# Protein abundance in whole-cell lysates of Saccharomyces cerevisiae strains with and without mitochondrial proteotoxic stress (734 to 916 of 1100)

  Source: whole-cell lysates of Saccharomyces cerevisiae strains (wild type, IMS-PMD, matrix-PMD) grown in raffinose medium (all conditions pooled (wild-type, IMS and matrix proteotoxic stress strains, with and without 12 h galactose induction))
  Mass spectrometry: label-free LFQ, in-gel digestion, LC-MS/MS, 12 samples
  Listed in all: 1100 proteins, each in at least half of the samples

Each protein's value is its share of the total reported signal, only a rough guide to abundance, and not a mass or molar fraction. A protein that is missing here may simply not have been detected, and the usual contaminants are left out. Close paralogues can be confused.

| gene | protein | share (ppm) |
| --- | --- | --- |
| RFA3 | Replication factor A protein 3 | 35 |
| YMR196W | Uncharacterized protein YMR196W | 35 |
| NCP1 | NADPH--cytochrome P450 reductase | 35 |
| YFR006W | Uncharacterized peptidase YFR006W | 34 |
| CDC11 | Cell division control protein 11 | 34 |
| TWF1 | Twinfilin-1 | 34 |
| PCC1 | EKC/KEOPS complex subunit PCC1 | 34 |
| COX12 | Cytochrome c oxidase subunit 12, mitochondrial | 34 |
| MIC10 | MICOS complex subunit MIC10 | 34 |
| COX5A | Cytochrome c oxidase subunit 5A, mitochondrial | 34 |
| RPB8 | DNA-directed RNA polymerases I, II, and III subunit RPABC3 | 34 |
| SRO9 | RNA-binding protein SRO9 | 33 |
| RTC3 | Restriction of telomere capping protein 3 | 33 |
| CDC12 | Cell division control protein 12 | 33 |
| LSM6 | LSM complex subunit LSM6 | 33 |
| TMA20 | Translation machinery-associated protein 20 | 33 |
| RPT5 | 26S proteasome regulatory subunit 6A | 33 |
| YGL242C | Ankyrin repeat-containing protein YGL242C | 32 |
| TIM44 | Mitochondrial import inner membrane translocase subunit TIM44 | 32 |
| MRPL33 | Large ribosomal subunit protein uL30m | 32 |
| CKS1 | Cyclin-dependent kinases regulatory subunit | 32 |
| FCY1 | Cytosine deaminase | 32 |
| URA6 | Uridylate kinase | 32 |
| HEM12 | Uroporphyrinogen decarboxylase | 32 |
| CBF5 | H/ACA ribonucleoprotein complex subunit CBF5 | 32 |
| UBP6 | Ubiquitin carboxyl-terminal hydrolase 6 | 32 |
| CNB1 | Calcineurin subunit B | 31 |
| ATP19 | ATP synthase subunit K, mitochondrial | 31 |
| PRS1 | Ribose-phosphate pyrophosphokinase 1 | 31 |
| PAN1 | Actin cytoskeleton-regulatory complex protein PAN1 | 31 |
| FPR2 | Peptidyl-prolyl cis-trans isomerase FPR2 | 31 |
| TPD3 | Protein phosphatase PP2A regulatory subunit A | 31 |
| RPT4 | 26S proteasome subunit RPT4 | 30 |
| GCV1 | Aminomethyltransferase, mitochondrial | 30 |
| MIC12 | MICOS complex subunit MIC12 | 30 |
| NIP1 | Eukaryotic translation initiation factor 3 subunit C | 30 |
| AIM7 | Protein AIM7 | 30 |
| MCA1 | Metacaspase-1 | 30 |
| CCT2 | T-complex protein 1 subunit beta | 30 |
| CDC3 | Cell division control protein 3 | 29 |
| FIS1 | Mitochondrial fission 1 protein | 29 |
| ARF2 | ADP-ribosylation factor 2 | 29 |
| GSY1 | Glycogen [starch] synthase isoform 1 | 29 |
| GDH3 | NADP-specific glutamate dehydrogenase 2 | 29 |
| YPR148C | Uncharacterized protein YPR148C | 29 |
| VTC4 | Vacuolar transporter chaperone complex subunit 4 | 29 |
| ARG5,6 | Protein ARG5,6, mitochondrial | 28 |
| ARB1 | ABC transporter ATP-binding protein ARB1 | 28 |
| YIP3 | Prenylated Rab acceptor 1 | 28 |
| IRC24 | Benzil reductase ((S)-benzoin forming) IRC24 | 28 |
| RBL2 | Tubulin-specific chaperone A | 28 |
| GRX8 | Glutaredoxin-8 | 28 |
| SXM1 | Importin beta SMX1 | 28 |
| XRN1 | 5'-3' exoribonuclease 1 | 28 |
| SAC1 | Phosphatidylinositol-3-phosphatase SAC1 | 27 |
| KRE2 | Glycolipid 2-alpha-mannosyltransferase | 27 |
| DSK2 | Ubiquitin domain-containing protein DSK2 | 27 |
| IAH1 | Isoamyl acetate-hydrolyzing esterase | 27 |
| RLI1 | Translation initiation factor RLI1 | 26 |
| TOM20 | Mitochondrial import receptor subunit TOM20 | 26 |
| GLO1 | Glyoxalase I | 26 |
| YER010C | 4-hydroxy-4-methyl-2-oxoglutarate aldolase | 26 |
| CCT8 | T-complex protein 1 subunit theta | 26 |
| PRT1 | Eukaryotic translation initiation factor 3 subunit B | 26 |
| IMA2/IMA4/IMA3/… | Oligo-1,6-glucosidase IMA2 | 26 |
| UBC13 | Ubiquitin-conjugating enzyme E2 13 | 26 |
| RPB10 | DNA-directed RNA polymerases I, II, and III subunit RPABC5 | 26 |
| UTR4 | Enolase-phosphatase E1 | 26 |
| ARG3 | Ornithine carbamoyltransferase | 25 |
| PUP1 | Proteasome subunit beta type-2 | 25 |
| RDL2 | Thiosulfate sulfurtransferase RDL2, mitochondrial | 25 |
| DHH1 | ATP-dependent RNA helicase DHH1 | 25 |
| OXP1 | 5-oxoprolinase | 25 |
| MDM38 | Mitochondrial distribution and morphology protein 38 | 25 |
| RPT2 | 26S proteasome regulatory subunit 4 homolog | 25 |
| PUS1 | tRNA pseudouridine synthase 1 | 25 |
| GLC8 | Protein GLC8 | 25 |
| HMO1 | High mobility group protein 1 | 25 |
| SAM4 | Homocysteine S-methyltransferase 2 | 25 |
| TOM22 | Mitochondrial import receptor subunit TOM22 | 25 |
| MPM1 | Mitochondrial peculiar membrane protein 1 | 25 |
| RPN3 | 26S proteasome regulatory subunit RPN3 | 25 |
| YHM2 | Citrate/oxoglutarate carrier protein | 25 |
| SSE2 | Heat shock protein homolog SSE2 | 24 |
| ERG2 | C-8 sterol isomerase ERG2 | 24 |
| CMK1 | Calcium/calmodulin-dependent protein kinase I | 24 |
| PHB2 | Prohibitin-2 | 24 |
| RSP5 | E3 ubiquitin-protein ligase RSP5 | 24 |
| CBP6 | Cytochrome B pre-mRNA-processing protein 6 | 24 |
| ARG8 | Acetylornithine aminotransferase, mitochondrial | 24 |
| CYC8 | General transcriptional corepressor CYC8 | 23 |
| MLP1 | Protein MLP1 | 23 |
| SUI3 | Eukaryotic translation initiation factor 2 subunit beta | 23 |
| GET4 | Golgi to ER traffic protein 4 | 23 |
| NMA111 | Pro-apoptotic serine protease NMA111 | 23 |
| SMD3 | Small nuclear ribonucleoprotein Sm D3 | 23 |
| SSH1 | Sec sixty-one protein homolog | 23 |
| NNT1 | Protein N-terminal and lysine N-methyltransferase EFM7 | 22 |
| NUP2 | Nucleoporin NUP2 | 22 |
| SCW11 | Probable family 17 glucosidase SCW11 | 22 |
| ENT2 | Epsin-2 | 22 |
| QCR6 | Cytochrome b-c1 complex subunit 6, mitochondrial | 22 |
| MCK1 | Protein kinase MCK1 | 22 |
| TPM2 | Tropomyosin-2 | 22 |
| MDG1 | Signal transduction protein MDG1 | 22 |
| MNN5 | Alpha-1,2-mannosyltransferase MNN5 | 22 |
| MET22 | 3'(2'),5'-bisphosphate nucleotidase | 22 |
| RPN13 | 26S proteasome regulatory subunit RPN13 | 22 |
| YJU3 | Monoglyceride lipase | 22 |
| SPN1 | Transcription factor SPN1 | 22 |
| EXG2 | Glucan 1,3-beta-glucosidase 2 | 22 |
| YKL033W-A | Probable pseudouridine-5'-phosphatase YKL033W-A | 22 |
| TPS3 | Trehalose synthase complex regulatory subunit TPS3 | 21 |
| RPL24B | Large ribosomal subunit protein eL24B | 21 |
| TOM7 | Mitochondrial import receptor subunit TOM7 | 21 |
| PCS60 | Oxalate--CoA ligase | 21 |
| YBL036C | Pyridoxal phosphate homeostasis protein | 21 |
| RVB1 | RuvB-like protein 1 | 21 |
| KTR1 | Alpha-1,2 mannosyltransferase KTR1 | 21 |
| WRS1 | Tryptophan--tRNA ligase, cytoplasmic | 21 |
| RPS29A | Small ribosomal subunit protein uS14A | 21 |
| RPT1 | 26S proteasome regulatory subunit 7 homolog | 21 |
| GRX3 | Monothiol glutaredoxin-3 | 20 |
| CCT7 | T-complex protein 1 subunit eta | 20 |
| ECM14 | Inactive metallocarboxypeptidase ECM14 | 20 |
| ALD3 | Aldehyde dehydrogenase [NAD(P)+] 2 | 20 |
| BCY1 | cAMP-dependent protein kinase regulatory subunit | 20 |
| ALD5 | Aldehyde dehydrogenase 5, mitochondrial | 20 |
| DDP1 | Diphosphoinositol polyphosphate phosphohydrolase DDP1 | 20 |
| MAP2 | Methionine aminopeptidase 2 | 20 |
| VMA8 | V-type proton ATPase subunit D | 19 |
| ERG27 | 3-keto-steroid reductase ERG27 | 19 |
| HBN1 | Putative nitroreductase HBN1 | 19 |
| TIF6 | Eukaryotic translation initiation factor 6 | 19 |
| RVB2 | RuvB-like protein 2 | 19 |
| NEW1 | [NU+] prion formation protein 1 | 19 |
| GET3 | ATPase GET3 | 19 |
| TIM8 | Mitochondrial import inner membrane translocase subunit TIM8 | 18 |
| RKI1 | Ribose-5-phosphate isomerase | 18 |
| PTC3 | Protein phosphatase 2C homolog 3 | 18 |
| YJR142W | Uncharacterized protein YJR142W | 18 |
| SUB1 | RNA polymerase II transcriptional coactivator SUB1 | 18 |
| CCT3 | T-complex protein 1 subunit gamma | 18 |
| TKL2 | Transketolase 2 | 18 |
| RBK1 | Ribokinase | 18 |
| CDC10 | Cell division control protein 10 | 18 |
| ARC35 | Actin-related protein 2/3 complex subunit 2 | 17 |
| MRPL40 | Large ribosomal subunit protein uL24m | 17 |
| ASF1 | Histone chaperone ASF1 | 17 |
| CYM1 | Presequence protease, mitochondrial | 17 |
| COX7 | Cytochrome c oxidase subunit 7, mitochondrial | 17 |
| YHI9 | Uncharacterized isomerase YHI9 | 17 |
| TOS1 | Probable circularly permuted 1,3-beta-glucanase TOS1 | 17 |
| CIR2 | Probable electron transfer flavoprotein-ubiquinone oxidoreductase, mitochondrial | 17 |
| SSO2 | Protein SSO2 | 17 |
| CYB2 | L-lactate dehydrogenase (cytochrome) | 17 |
| ARC18 | Actin-related protein 2/3 complex subunit 3 | 17 |
| YJL055W | LOG family protein YJL055W | 17 |
| TSA2 | Peroxiredoxin TSA2 | 17 |
| GSF2 | Glucose-signaling factor 2 | 16 |
| ARL1 | ADP-ribosylation factor-like protein 1 | 16 |
| ETT1 | Enhancer of translation termination 1 | 16 |
| RPN7 | 26S proteasome regulatory subunit RPN7 | 16 |
| RPB5 | DNA-directed RNA polymerases I, II, and III subunit RPABC1 | 16 |
| ATP11 | Protein ATP11, mitochondrial | 16 |
| TMA10 | Translation machinery-associated protein 10 | 16 |
| RPC40 | DNA-directed RNA polymerases I and III subunit RPAC1 | 16 |
| CHS5 | Chitin biosynthesis protein CHS5 | 16 |
| SYP1 | Suppressor of yeast profilin deletion | 16 |
| CAF16 | CCR4-associated factor 16 | 16 |
| RTG2 | Retrograde regulation protein 2 | 16 |
| RPA43 | DNA-directed RNA polymerase I subunit RPA43 | 16 |
| SRP1 | Importin subunit alpha | 16 |
| ASP1 | L-asparaginase 1 | 16 |
| SMD2 | Small nuclear ribonucleoprotein Sm D2 | 16 |
| DBP5 | ATP-dependent RNA helicase DBP5 | 16 |
| YPT52 | GTP-binding protein YPT52 | 16 |
| MRT4 | Ribosome assembly factor MRT4 | 15 |
| RPL21B | Large ribosomal subunit protein eL21B | 15 |
| SLA2 | Protein SLA2 | 15 |
| CBP3 | Protein CBP3, mitochondrial | 15 |
| GSC2 | 1,3-beta-glucan synthase component GSC2 | 15 |
| ATP14 | ATP synthase subunit H, mitochondrial | 15 |